## SAUSA300_1543 (Heme chaperone HemW), Staphylococcus aureus

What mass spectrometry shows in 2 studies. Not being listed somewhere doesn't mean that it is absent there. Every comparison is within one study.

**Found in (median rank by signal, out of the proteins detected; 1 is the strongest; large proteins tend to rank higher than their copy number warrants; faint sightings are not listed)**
• cultured cells  no. 1000 of 1900 (1 study)

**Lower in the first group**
• Staphylococcus aureus USA300 Lac (JE2) cells; 6 µM L15 (5 h) vs DMSO: 2-fold (n=4)
• cells of Staphylococcus aureus USA300 LAC grown in TSB; 16 h vs 3 h of growth: 1.6-fold (n=4)

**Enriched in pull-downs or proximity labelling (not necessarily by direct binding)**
• Staphylococcus aureus USA300 Lac (JE2) cells, UV-irradiated, biotin-clicked and streptavidin-enriched; 3 µM L15 probe vs DMSO: 2.7-fold (n=4)
• Staphylococcus aureus USA300 Lac (JE2) cells, UV-irradiated, biotin-clicked and streptavidin-enriched; 6 µM L15 probe vs DMSO: 4.3-fold (n=4)